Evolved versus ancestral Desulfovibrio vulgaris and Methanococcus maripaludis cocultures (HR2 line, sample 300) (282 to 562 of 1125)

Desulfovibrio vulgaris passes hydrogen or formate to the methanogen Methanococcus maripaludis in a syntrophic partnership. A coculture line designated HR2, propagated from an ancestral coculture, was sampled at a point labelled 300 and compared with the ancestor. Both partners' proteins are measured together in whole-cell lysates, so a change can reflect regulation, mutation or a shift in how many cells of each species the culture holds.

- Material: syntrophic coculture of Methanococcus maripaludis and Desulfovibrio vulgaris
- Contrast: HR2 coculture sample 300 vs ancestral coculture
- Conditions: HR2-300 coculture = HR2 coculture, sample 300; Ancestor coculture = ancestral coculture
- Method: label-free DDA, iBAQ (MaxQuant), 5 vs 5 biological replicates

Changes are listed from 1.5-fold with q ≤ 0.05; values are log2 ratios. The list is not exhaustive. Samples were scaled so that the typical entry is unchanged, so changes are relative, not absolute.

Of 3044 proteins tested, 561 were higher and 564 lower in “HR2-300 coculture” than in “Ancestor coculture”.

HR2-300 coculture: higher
Gene	Description	Organism	Log2 ratio	Consistent replicates
DVUA0058	BNR/Asp-box repeat protein	Nitratidesulfovibrio vulgaris	+2.2	3/3
DVU_2947	Anaerobic ribonucleoside-triphosphate reductase, putative	Nitratidesulfovibrio vulgaris	+2.2	5/5
trmD	tRNA (guanine-N(1)-)-methyltransferase	Nitratidesulfovibrio vulgaris	+2.2	5/5
MMP1714	Robl_LC7 domain-containing protein	Methanococcus maripaludis	+2.1	5/5
DVU_0303	MalT-like TPR region domain-containing protein	Nitratidesulfovibrio vulgaris	+2.1	4/5
feoB	Ferrous iron transport protein B	Nitratidesulfovibrio vulgaris	+2.1	5/5
DVU_0648	Iron compound ABC transporter, ATP-binding protein	Nitratidesulfovibrio vulgaris	+2.1	5/5
MMP0419	Transporter	Methanococcus maripaludis	+2.1	5/5
fmdC	Formylmethanofuran dehydrogenase	Methanococcus maripaludis	+2.1	5/5
lpxC	UDP-3-O-acyl-N-acetylglucosamine deacetylase	Nitratidesulfovibrio vulgaris	+2.1	5/5
MMP0302	Uncharacterized protein	Methanococcus maripaludis	+2.1	5/5
glmM	Phosphoglucosamine mutase	Methanococcus maripaludis	+2.0	5/5
DVU_2841	Type II restriction endonuclease, putative	Nitratidesulfovibrio vulgaris	+2.0	5/5
DVU_2739	Phosphoenolpyruvate synthase	Nitratidesulfovibrio vulgaris	+2.0	5/5
DVU_1356	HD domain protein	Nitratidesulfovibrio vulgaris	+2.0	5/5
DVU_2968	Histidine kinase	Nitratidesulfovibrio vulgaris	+2.0	5/5
MMP0204	Flavoprotein domain-containing protein	Methanococcus maripaludis	+2.0	5/5
DVU_1772	Pyridine nucleotide-disulfide oxidoreductase	Nitratidesulfovibrio vulgaris	+2.0	5/5
DVU_0949	Conserved domain protein	Nitratidesulfovibrio vulgaris	+2.0	5/5
miaA	tRNA dimethylallyltransferase	Nitratidesulfovibrio vulgaris	+2.0	5/5
DVU_3006	Polysaccharide biosynthesis protein/methyltransferase, putative	Nitratidesulfovibrio vulgaris	+2.0	5/5
fabD	Malonyl CoA-acyl carrier protein transacylase	Nitratidesulfovibrio vulgaris	+2.0	5/5
fni	Isopentenyl-diphosphate delta-isomerase	Methanococcus maripaludis	+2.0	5/5
MMP1715	Putative GTPase	Methanococcus maripaludis	+2.0	5/5
smpB	SsrA-binding protein	Nitratidesulfovibrio vulgaris	+2.0	5/5
MMP1163	CutA1 divalent ion tolerance protein Related Protein	Methanococcus maripaludis	+1.9	5/5
MMP0285	Phosphoesterase, RecJ-like:TrkA-N:Phosphoesterase, DHHA1	Methanococcus maripaludis	+1.9	5/5
DVU_3045	Histidine kinase	Nitratidesulfovibrio vulgaris	+1.9	5/5
DVU_2572	Ferrous iron transport protein A, putative	Nitratidesulfovibrio vulgaris	+1.9	5/5
DVU_3019	Radical SAM/B12 binding domain protein	Nitratidesulfovibrio vulgaris	+1.9	5/5
DVU_2738	Histidine kinase	Nitratidesulfovibrio vulgaris	+1.9	5/5
DVU_0366	5-formyltetrahydrofolate cyclo-ligase	Nitratidesulfovibrio vulgaris	+1.9	4/4
MMP1332	NAD binding site:FAD-dependent pyridine nucleotide-disulphide oxidoreductase	Methanococcus maripaludis	+1.9	5/5
aspB-like1	DegT/DnrJ/EryC1/StrS aminotransferase	Methanococcus maripaludis	+1.9	5/5
trmFO	Methylenetetrahydrofolate--tRNA-(uracil-5-)-methyltransferase TrmFO	Nitratidesulfovibrio vulgaris	+1.9	5/5
iorA1	Indolepyruvate oxidoreductase subunit IorA	Methanococcus maripaludis	+1.9	5/5
cheY-1	Chemotaxis protein CheY	Nitratidesulfovibrio vulgaris	+1.9	5/5
MMP0623	TIGR00266 family protein	Methanococcus maripaludis	+1.9	5/5
fliI	Flagellum-specific ATP synthase FliI	Nitratidesulfovibrio vulgaris	+1.9	5/5
arsC	Protein-tyrosine-phosphatase	Nitratidesulfovibrio vulgaris	+1.8	5/5
modD	Nicotinate-nucleotide pyrophosphorylase [carboxylating]	Methanococcus maripaludis	+1.8	4/4
DVU_2203	Endoribonuclease, L-PSP family	Nitratidesulfovibrio vulgaris	+1.8	5/5
DVU_0401	Uncharacterized protein	Nitratidesulfovibrio vulgaris	+1.8	5/5
DVU_1251	Uncharacterized protein	Nitratidesulfovibrio vulgaris	+1.8	5/5
rps27ae	Small ribosomal subunit protein eS31	Methanococcus maripaludis	+1.8	5/5
MMP0353	UDP-ManNAc 6-dehydrogenase	Methanococcus maripaludis	+1.8	5/5
atpC	V-type ATP synthase subunit C	Methanococcus maripaludis	+1.8	5/5
MMP0783	N-acetyltransferase domain-containing protein	Methanococcus maripaludis	+1.8	3/3
prmA	Ribosomal protein L11 methyltransferase	Nitratidesulfovibrio vulgaris	+1.8	5/5
DVU_0975	Uncharacterized protein	Nitratidesulfovibrio vulgaris	+1.8	5/5
DVU_2545	Alcohol dehydrogenase, iron-containing	Nitratidesulfovibrio vulgaris	+1.8	5/5
purQ	Phosphoribosylformylglycinamidine synthase I	Nitratidesulfovibrio vulgaris	+1.8	5/5
DVU_0737	Histidine kinase	Nitratidesulfovibrio vulgaris	+1.8	5/5
DVU_1935	Phosphonate ABC transporter, permease protein	Nitratidesulfovibrio vulgaris	+1.8	5/5
coaD	Phosphopantetheine adenylyltransferase	Nitratidesulfovibrio vulgaris	+1.8	5/5
DVU_2062	DNA helicase	Nitratidesulfovibrio vulgaris	+1.8	5/5
ilvN-1	Acetolactate synthase	Nitratidesulfovibrio vulgaris	+1.7	5/5
wecC	UDP-N-acetyl-D-mannosamine dehydrogenase	Methanococcus maripaludis	+1.7	5/5
smc1	Chromosome partition protein Smc	Methanococcus maripaludis	+1.7	5/5
cmk	Cytidylate kinase	Methanococcus maripaludis	+1.7	5/5
DVU_3379	Vitamin B12-dependent ribonucleotide reductase	Nitratidesulfovibrio vulgaris	+1.7	5/5
DVU_0253	Oxidoreductase, FAD/iron-sulfur cluster-binding domain protein	Nitratidesulfovibrio vulgaris	+1.7	5/5
DVU_3017	Conserved domain protein	Nitratidesulfovibrio vulgaris	+1.7	5/5
hsp60	Chaperonin GroEL (Thermosome, HSP60 family)	Methanococcus maripaludis	+1.7	5/5
prsA	Ribose-phosphate pyrophosphokinase	Methanococcus maripaludis	+1.7	5/5
xerD-like	Phage integrase	Methanococcus maripaludis	+1.7	3/3
DVU_1632	PTS system, IIA component	Nitratidesulfovibrio vulgaris	+1.7	5/5
DVU_2136	FxsA cytoplasmic membrane protein	Nitratidesulfovibrio vulgaris	+1.7	3/3
DVU_1181	Response regulator	Nitratidesulfovibrio vulgaris	+1.7	5/5
purT	Formate-dependent phosphoribosylglycinamide formyltransferase	Methanococcus maripaludis	+1.7	5/5
MMP0334	rRNA methyltransferase related protein	Methanococcus maripaludis	+1.7	5/5
DVU_1869	Methyl-accepting chemotaxis protein	Nitratidesulfovibrio vulgaris	+1.7	5/5
pyrF	Orotidine 5'-phosphate decarboxylase	Nitratidesulfovibrio vulgaris	+1.7	5/5
DVU_2805	Cobalamin synthesis protein/P47K family	Nitratidesulfovibrio vulgaris	+1.7	5/5
DVU_0999	Thio:disulfide interchange protein, putative	Nitratidesulfovibrio vulgaris	+1.6	5/5
DVU_0309	Transcriptional regulator, LysR family	Nitratidesulfovibrio vulgaris	+1.6	5/5
DVU_1447	CgeB family protein	Nitratidesulfovibrio vulgaris	+1.6	5/5
MMP1387	MEMO1 family protein MMP1387	Methanococcus maripaludis	+1.6	5/5
cobM	Precorrin-4 C11-methyltransferase	Nitratidesulfovibrio vulgaris	+1.6	5/5
dacZ	Diadenylate cyclase	Methanococcus maripaludis	+1.6	5/5
DVU_2546	Histidine kinase	Nitratidesulfovibrio vulgaris	+1.6	5/5
DVU_1241	Cupin_2 domain-containing protein	Nitratidesulfovibrio vulgaris	+1.6	5/5
DVU_2272	Formate acetyltransferase, putative	Nitratidesulfovibrio vulgaris	+1.6	5/5
MMP0350	Bacterial transferase hexapeptide repeat	Methanococcus maripaludis	+1.6	5/5
folP	Dihydropteroate synthase	Nitratidesulfovibrio vulgaris	+1.6	5/5
MMP1428	Preprotein translocase subunit SecG	Methanococcus maripaludis	+1.6	5/5
DVU_0311	Flagellar assembly protein FliH, putative	Nitratidesulfovibrio vulgaris	+1.5	5/5
DVU_0520	Flagellar hook-associated protein FlgL, putative	Nitratidesulfovibrio vulgaris	+1.5	5/5
MMP1232	PAPS_reduct domain-containing protein	Methanococcus maripaludis	+1.5	3/3
mtrB	Tetrahydromethanopterin S-methyltransferase subunit B	Methanococcus maripaludis	+1.5	4/5
qor	Quinone oxidoreductase	Nitratidesulfovibrio vulgaris	+1.5	5/5
efp	Elongation factor P	Nitratidesulfovibrio vulgaris	+1.5	5/5
DVU_2675	DNA-binding response regulator, LuxR family	Nitratidesulfovibrio vulgaris	+1.5	5/5
pcm	Protein-L-isoaspartate O-methyltransferase	Methanococcus maripaludis	+1.5	5/5
DVU_0981	Multiphosphoryl transfer protein, putative	Nitratidesulfovibrio vulgaris	+1.5	5/5
atpF	A-type ATP synthase subunit F	Methanococcus maripaludis	+1.5	5/5
DVU_0591	Methyl-accepting chemotaxis protein	Nitratidesulfovibrio vulgaris	+1.5	5/5
uvrA	Excinuclease ABC, A subunit	Nitratidesulfovibrio vulgaris	+1.5	5/5
tpX	Thiol peroxidase	Nitratidesulfovibrio vulgaris	+1.5	5/5
DVU_0572	PilZ domain-containing protein	Nitratidesulfovibrio vulgaris	+1.5	5/5
DVU_0240	PilZ domain-containing protein	Nitratidesulfovibrio vulgaris	+1.5	5/5
DVU_3082	Methyl-accepting chemotaxis protein	Nitratidesulfovibrio vulgaris	+1.5	5/5
DVU_2779	Extracellular solute-binding protein, putative	Nitratidesulfovibrio vulgaris	+1.5	5/5
modA	Periplasmic molybdate-binding protein	Methanococcus maripaludis	+1.5	5/5
DVU_3119	AMP-binding enzyme family protein	Nitratidesulfovibrio vulgaris	+1.5	4/5
atpI	V-type ATP synthase subunit I	Methanococcus maripaludis	+1.5	5/5
DVU_3037	Rhodanese-like domain protein	Nitratidesulfovibrio vulgaris	+1.4	5/5
hupD	Hydrogenase expression/formation protein HupD	Nitratidesulfovibrio vulgaris	+1.4	5/5
MMP1135	Flavodoxin:Beta-lactamase-like	Methanococcus maripaludis	+1.4	5/5
fruD	Coenzyme F420-reducing hydrogenase delta subunit	Methanococcus maripaludis	+1.4	5/5
DVU_1427	Response regulator	Nitratidesulfovibrio vulgaris	+1.4	5/5
fwdH	Tungsten containing formylmethanofuran dehydrogenase, subunit H	Methanococcus maripaludis	+1.4	5/5
DVU_2933	Response regulator/sensory box/HDIG domain protein	Nitratidesulfovibrio vulgaris	+1.4	5/5
DVU_2663	ATPase P	Nitratidesulfovibrio vulgaris	+1.4	5/5
DVU_1975	Methyl-accepting chemotaxis protein	Nitratidesulfovibrio vulgaris	+1.4	5/5
MMP0293	Fructose-bisphosphate aldolase	Methanococcus maripaludis	+1.4	5/5
DVU_1886	DUF4254 domain-containing protein	Nitratidesulfovibrio vulgaris	+1.4	5/5
rnj	Ribonuclease J	Methanococcus maripaludis	+1.4	5/5
DVU_2471	Oxidoreductase, selenocysteine-containing	Nitratidesulfovibrio vulgaris	+1.4	5/5
DVU_3350	Iron-sulfur cluster-binding protein	Nitratidesulfovibrio vulgaris	+1.4	4/4
MMP0433	Putative flavodoxin	Methanococcus maripaludis	+1.4	5/5
ndk	Nucleoside diphosphate kinase	Nitratidesulfovibrio vulgaris	+1.4	5/5
DVU_2544	Iron-sulfur cluster-binding protein	Nitratidesulfovibrio vulgaris	+1.4	5/5
DVU_2225	Acetyl-coenzyme A carboxylase carboxyl transferase subunits beta/alpha	Nitratidesulfovibrio vulgaris	+1.4	5/5
eif5a	Translation initiation factor 5A	Methanococcus maripaludis	+1.4	5/5
atpE	A-type ATP synthase subunit E	Methanococcus maripaludis	+1.4	5/5
DVU_0923	Endoribonuclease, L-PSP family	Nitratidesulfovibrio vulgaris	+1.4	5/5
DVU_2226	Acetyl-CoA carboxylase, biotin carboxylase, putative	Nitratidesulfovibrio vulgaris	+1.4	5/5
mtaD	5-methylthioadenosine/S-adenosylhomocysteine deaminase	Nitratidesulfovibrio vulgaris	+1.4	5/5
DVU_3355	SPFH domain/Band 7 family protein	Nitratidesulfovibrio vulgaris	+1.4	5/5
MMP0689	Xanthine/uracil permease family	Methanococcus maripaludis	+1.4	5/5
MMP0678	Putative HTH-type transcriptional regulatory protein MMP0678	Methanococcus maripaludis	+1.4	5/5
iorB2	Indolepyruvate oxidoreductase subunit beta 2	Methanococcus maripaludis	+1.4	5/5
DVUA0119	Type 3 secretion system ATPase	Nitratidesulfovibrio vulgaris	+1.4	5/5
DVU_1568	Ferritin	Nitratidesulfovibrio vulgaris	+1.4	5/5
DVU_0827	Glycolate oxidase, subunit GlcD, putative	Nitratidesulfovibrio vulgaris	+1.4	5/5
speA	Arginine decarboxylase	Nitratidesulfovibrio vulgaris	+1.3	5/5
DVU_2224	Biotin attachment protein	Nitratidesulfovibrio vulgaris	+1.3	5/5
MMP1608	Rubrerythrin domain-containing protein	Methanococcus maripaludis	+1.3	5/5
aIF2	Translation initiation factor aIF-2, subunit alpha	Methanococcus maripaludis	+1.3	5/5
MMP1375	SAM (And some other nucleotide) binding motif	Methanococcus maripaludis	+1.3	5/5

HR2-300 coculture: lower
Symbol	Name	Matched species	Log2 ratio	Consistent replicates
MMP0166	MatE family member (Drug/sodium antiporters)	Methanococcus maripaludis	-2.2	4/4
DVU_2570	GGDEF domain/HAMP domain protein	Nitratidesulfovibrio vulgaris	-2.2	5/5
DVU_3016	B12 binding domain protein/radical SAM domain protein	Nitratidesulfovibrio vulgaris	-2.1	5/5
DVU_3312	Heavy metal sensor signal transduction histidine kinase	Nitratidesulfovibrio vulgaris	-2.1	5/5
DVU_0882	Uncharacterized protein	Nitratidesulfovibrio vulgaris	-2.1	3/3
DVUA0021	HlyD_D23 domain-containing protein	Nitratidesulfovibrio vulgaris	-2.1	2/2
guaB	Inosine-5-monophosphate dehydrogenase	Methanococcus maripaludis	-2.1	5/5
cbiJ	Precorrin-6x reductase CbiJ/CobK	Methanococcus maripaludis	-2.1	5/5
MMP0668	Uncharacterized protein	Methanococcus maripaludis	-2.1	5/5
DVU_2984	ARMT1-like_dom domain-containing protein	Nitratidesulfovibrio vulgaris	-2.1	5/5
MMP1509	UPF0212 protein MMP1509	Methanococcus maripaludis	-2.1	5/5
DVU_3123	HD domain protein	Nitratidesulfovibrio vulgaris	-2.1	3/3
leuB	3-isopropylmalate dehydrogenase	Nitratidesulfovibrio vulgaris	-2.1	5/5
MMP1688	Conserved hypothetical Archael protein	Methanococcus maripaludis	-2.1	3/3
DVU_0420	Uncharacterized protein	Nitratidesulfovibrio vulgaris	-2.0	5/5
DVU_1999	Sulfate transporter family protein	Nitratidesulfovibrio vulgaris	-2.0	2/2
DVUA0100	Sigma-54 dependent transcriptional regulator	Nitratidesulfovibrio vulgaris	-2.0	4/4
DVU_2975	Hydrolase, putative	Nitratidesulfovibrio vulgaris	-2.0	5/5
MMP0575	Asp-tRNAAsn/Glu-tRNAGln amidotransferase subunit C	Methanococcus maripaludis	-2.0	5/5
DVU_0027	Membrane protein, putative	Nitratidesulfovibrio vulgaris	-2.0	5/5
DVU_2108	MTH1175-like domain family protein	Nitratidesulfovibrio vulgaris	-2.0	5/5
DVU_2885	Alcohol dehydrogenase, iron-containing	Nitratidesulfovibrio vulgaris	-2.0	5/5
DVU_0172	Iron-sulfur cluster-binding protein	Nitratidesulfovibrio vulgaris	-2.0	5/5
MMP0549	Uncharacterized protein	Methanococcus maripaludis	-2.0	5/5
AAS94488.1	DNA gyrase, A subunit	Desulfovibrio vulgaris	-2.0	5/5
MMP0638	Inhibitor_I42 domain-containing protein	Methanococcus maripaludis	-2.0	5/5
DVU_0279	Sulfate permease family protein	Nitratidesulfovibrio vulgaris	-2.0	5/5
MMP1231	Putative HAD family hydrolase, a	Methanococcus maripaludis	-2.0	5/5
hypD	Hydrogenase expression/formation protein	Methanococcus maripaludis	-2.0	5/5
DVU_1247	SPOR domain-containing protein	Nitratidesulfovibrio vulgaris	-2.0	5/5
MMP1493	S_layer_C domain-containing protein	Methanococcus maripaludis	-1.9	5/5
DVU_2839	Antitoxin SocA-like Panacea domain-containing protein	Nitratidesulfovibrio vulgaris	-1.9	2/2
glnB	Nitrogen regulatory protein P-II	Methanococcus maripaludis	-1.9	5/5
DVU_0344	Methyl-accepting chemotaxis protein	Nitratidesulfovibrio vulgaris	-1.9	5/5
DVU_3269	Histidine kinase	Nitratidesulfovibrio vulgaris	-1.9	2/2
MMP1471	Uncharacterized protein MMP1471	Methanococcus maripaludis	-1.9	2/2
DVUA0036	TPR domain protein	Nitratidesulfovibrio vulgaris	-1.9	4/4
DVU_3364	DUF116 domain-containing protein	Nitratidesulfovibrio vulgaris	-1.9	5/5
trkA	Trk system potassium uptake protein A	Methanococcus maripaludis	-1.9	5/5
DVU_2305	Phosphate transport regulator	Nitratidesulfovibrio vulgaris	-1.9	5/5
hypA2	Hydrogenase maturation factor HypA 2	Nitratidesulfovibrio vulgaris	-1.9	5/5
gfcR	Transcriptional regulator GfcR	Methanococcus maripaludis	-1.9	5/5
DVU_3381	Transcriptional regulatory protein zraR	Nitratidesulfovibrio vulgaris	-1.9	5/5
thiE-1	Thiamine-phosphate synthase	Nitratidesulfovibrio vulgaris	-1.9	5/5
DVU_2489	Late competence development protein ComFB	Nitratidesulfovibrio vulgaris	-1.9	5/5
DVU_2405	Alcohol dehydrogenase, iron-containing	Nitratidesulfovibrio vulgaris	-1.8	5/5
DVU_2744	High-affinity branched-chain amino acid ABC transporter, perisplasmic amino acid binding protein	Nitratidesulfovibrio vulgaris	-1.8	5/5
DVU_0299	Anaerobic ribonucleoside-triphosphate reductase, putative	Nitratidesulfovibrio vulgaris	-1.8	5/5
ubiX	Flavin prenyltransferase UbiX	Methanococcus maripaludis	-1.8	2/2
cdhA	Acetyl-CoA decarbonylase/synthase complex subunit alpha	Methanococcus maripaludis	-1.8	5/5
zraS	Histidine kinase	Nitratidesulfovibrio vulgaris	-1.8	5/5
DVU_2250	AMP-binding protein	Nitratidesulfovibrio vulgaris	-1.8	5/5
cdhB	Acetyl-CoA decarbonylase/synthase complex subunit beta	Methanococcus maripaludis	-1.8	5/5
DVU_2063	PDDEXK_1 domain-containing protein	Nitratidesulfovibrio vulgaris	-1.8	5/5
MMP1306	4-phosphopantoate--beta-alanine ligase	Methanococcus maripaludis	-1.8	3/3
DVU_1692	Pancreas/duodenum homeobox protein 1	Nitratidesulfovibrio vulgaris	-1.7	5/5
MMP1663	AcnX domain-containing protein	Methanococcus maripaludis	-1.7	5/5
DVU_3058	Histidine kinase	Nitratidesulfovibrio vulgaris	-1.7	5/5
rnfG	Ion-translocating oxidoreductase complex subunit G	Nitratidesulfovibrio vulgaris	-1.7	5/5
DVU_3225	DUF2802 domain-containing protein	Nitratidesulfovibrio vulgaris	-1.7	5/5
MMP1679	UPF0179 protein MMP1679	Methanococcus maripaludis	-1.7	5/5
DVU_1581	Uncharacterized protein	Nitratidesulfovibrio vulgaris	-1.7	5/5
DVU_0136	Thiamine biosynthesis protein ThiS	Nitratidesulfovibrio vulgaris	-1.7	5/5
DVU_1389	Uncharacterized protein	Nitratidesulfovibrio vulgaris	-1.7	4/5
MMP1585	Arginase	Methanococcus maripaludis	-1.7	5/5
mcrB	Methyl-coenzyme M reductase subunit beta	Methanococcus maripaludis	-1.7	5/5
DVU_2792	Electron transport complex protein RnfC, putative	Nitratidesulfovibrio vulgaris	-1.7	5/5
MMP0524	Possible (U93872) ORF 73, contains large complex repeat CR 73	Methanococcus maripaludis	-1.7	5/5
leuA	2-isopropylmalate synthase	Methanococcus maripaludis	-1.7	5/5
DVU_3142	Sigma-54 dependent transcriptional regulator	Nitratidesulfovibrio vulgaris	-1.7	5/5
DVU_1704	DUF2188 domain-containing protein	Nitratidesulfovibrio vulgaris	-1.7	5/5
DVU_2682	DedA family protein	Nitratidesulfovibrio vulgaris	-1.7	5/5
DVU_2104	Iron-sulfur cluster-binding/ATPase domain protein	Nitratidesulfovibrio vulgaris	-1.7	5/5
DVU_2051	Uncharacterized protein	Nitratidesulfovibrio vulgaris	-1.6	5/5
gltB	Archaeal glutamate synthase	Methanococcus maripaludis	-1.6	5/5
MMP1014	Elp3 domain-containing protein	Methanococcus maripaludis	-1.6	5/5
mcrA	Methyl-coenzyme M reductase subunit alpha	Methanococcus maripaludis	-1.6	5/5
ilvD	Dihydroxy-acid dehydratase	Methanococcus maripaludis	-1.6	5/5
pyrK	Probable dihydroorotate dehydrogenase B (NAD(+)), electron transfer subunit	Methanococcus maripaludis	-1.6	5/5
DVUA0005	Universal stress protein family	Nitratidesulfovibrio vulgaris	-1.6	2/2
MMP0121	Nucleic acid binding OB-fold tRNA/helicase-type	Methanococcus maripaludis	-1.6	5/5
rluC	Ribosomal large subunit pseudouridine synthase C	Nitratidesulfovibrio vulgaris	-1.6	5/5
DVU_2103	Iron-sulfur cluster-binding/ATPase domain protein	Nitratidesulfovibrio vulgaris	-1.6	5/5
MMP1657	DUF43 domain-containing protein	Methanococcus maripaludis	-1.6	3/3
trpB	Tryptophan synthase beta chain	Methanococcus maripaludis	-1.6	5/5
MMP1630	ATP/GTP-binding site motif A (P-loop):ABC transporter:AAA ATPase	Methanococcus maripaludis	-1.6	5/5
ubiE	Ubiquinone/menaquinone biosynthesis C-methyltransferase UbiE	Nitratidesulfovibrio vulgaris	-1.6	5/5
ribB	3,4-dihydroxy-2-butanone 4-phosphate synthase	Nitratidesulfovibrio vulgaris	-1.6	5/5
MMP0455	Probable amino-acid ABC transporter	Methanococcus maripaludis	-1.6	5/5
DVU_0478	Ser/Thr protein phosphatase family	Nitratidesulfovibrio vulgaris	-1.6	5/5
hisE	Phosphoribosyl-ATP pyrophosphatase	Methanococcus maripaludis	-1.6	5/5
MMP0304	N-glycosylase/DNA lyase	Methanococcus maripaludis	-1.5	4/4
MMP0505	DUF364 domain-containing protein	Methanococcus maripaludis	-1.5	3/3
rad50	DNA double-strand break repair Rad50 ATPase	Methanococcus maripaludis	-1.5	3/3
DVU_2109	Iron-sulfur cluster carrier protein	Nitratidesulfovibrio vulgaris	-1.5	5/5
DVU_0030	Transcriptional regulator, GntR family	Nitratidesulfovibrio vulgaris	-1.5	4/4
MMP0692	Cell wall-binding protein	Methanococcus maripaludis	-1.5	5/5
dnaB	DNA polymerase	Methanococcus maripaludis	-1.5	5/5
MMP1198	Nitrate/sulfonate/bicarbonate ABC transporter ATPase subunit	Methanococcus maripaludis	-1.5	5/5
MMP1721	Conserved hypothetical archaeal protein	Methanococcus maripaludis	-1.5	5/5
MMP0001	Conserved archaeal protein	Methanococcus maripaludis	-1.5	5/5
lipB	Octanoyltransferase	Nitratidesulfovibrio vulgaris	-1.5	3/3
hcp	Hydroxylamine reductase	Methanococcus maripaludis	-1.5	5/5
dnaN	Beta sliding clamp	Nitratidesulfovibrio vulgaris	-1.5	5/5
rpmC	Large ribosomal subunit protein uL29	Nitratidesulfovibrio vulgaris	-1.5	5/5
DVU_0261	Universal stress protein family	Nitratidesulfovibrio vulgaris	-1.5	5/5
tilS	tRNA(Ile)-lysidine synthase	Nitratidesulfovibrio vulgaris	-1.5	4/4
MMP0276	Uncharacterized protein	Methanococcus maripaludis	-1.5	5/5
nrfA	Cytochrome c nitrite reductase subunit NrfA	Nitratidesulfovibrio vulgaris	-1.5	5/5
MMP1230	DNA polymerase, beta-like region	Methanococcus maripaludis	-1.5	5/5
cobQ	Probable cobyric acid synthase	Methanococcus maripaludis	-1.4	5/5
MMP0080	Glutamate synthase large subunit archaeal subunit 1	Methanococcus maripaludis	-1.4	5/5
acsA	Acetyl-coenzyme A synthetase	Nitratidesulfovibrio vulgaris	-1.4	5/5
mcrG	Methyl-coenzyme M reductase subunit gamma	Methanococcus maripaludis	-1.4	5/5
queC	7-cyano-7-deazaguanine synthase	Methanococcus maripaludis	-1.4	5/5
DVU_2052	Glycosyl transferase, group 2 family protein	Nitratidesulfovibrio vulgaris	-1.4	5/5
hat	tRNA uridine(34) acetyltransferase	Methanococcus maripaludis	-1.4	4/5
DVU_0940	GGDEF domain protein	Nitratidesulfovibrio vulgaris	-1.4	5/5
MMP0604	Non-specific serine/threonine protein kinase	Methanococcus maripaludis	-1.4	5/5
murB	UDP-N-acetylenolpyruvoylglucosamine reductase	Nitratidesulfovibrio vulgaris	-1.4	5/5
vhuD	F420-non-reducing hydrogenase vhu iron-sulfur subunit D	Methanococcus maripaludis	-1.4	5/5
pgsA	CDP-diacylglycerol--glycerol-3-phosphate 3-phosphatidyltransferase	Nitratidesulfovibrio vulgaris	-1.4	5/5
uraA	Uracil permease	Nitratidesulfovibrio vulgaris	-1.4	5/5
MMP0628	Probable Molybdenum-pterin binding protein	Methanococcus maripaludis	-1.4	5/5
DVU_0168	Oligopeptide/dipeptide ABC transporter, permease protein	Nitratidesulfovibrio vulgaris	-1.4	5/5
DVU_0033	Isochorismatase family protein	Nitratidesulfovibrio vulgaris	-1.4	5/5
DVU_1366	Lipoprotein, putative	Nitratidesulfovibrio vulgaris	-1.4	5/5
MMP0447	Nitrogenase related protein	Methanococcus maripaludis	-1.4	5/5
truB	Probable tRNA pseudouridine synthase B	Methanococcus maripaludis	-1.4	5/5
rsmH	Ribosomal RNA small subunit methyltransferase H	Nitratidesulfovibrio vulgaris	-1.4	5/5
MMP0429	DUF211 domain-containing protein	Methanococcus maripaludis	-1.4	5/5
DVUA0038	Capsular polysaccharide transport protein	Nitratidesulfovibrio vulgaris	-1.4	5/5
dapL	LL-diaminopimelate aminotransferase	Methanococcus maripaludis	-1.4	5/5
gyrB	DNA gyrase subunit B	Nitratidesulfovibrio vulgaris	-1.3	5/5
bfr	Bacterioferritin	Nitratidesulfovibrio vulgaris	-1.3	5/5
DVU_2308	YhcH/YjgK/YiaL family protein	Nitratidesulfovibrio vulgaris	-1.3	4/5
MMP0370	Uncharacterized protein	Methanococcus maripaludis	-1.3	5/5
DVU_2282	DUF697 domain-containing protein	Nitratidesulfovibrio vulgaris	-1.3	5/5
MMP0281	Hypothetical nucleotide binding protein	Methanococcus maripaludis	-1.3	5/5
DVU_1748	Response_reg_2 domain-containing protein	Nitratidesulfovibrio vulgaris	-1.3	5/5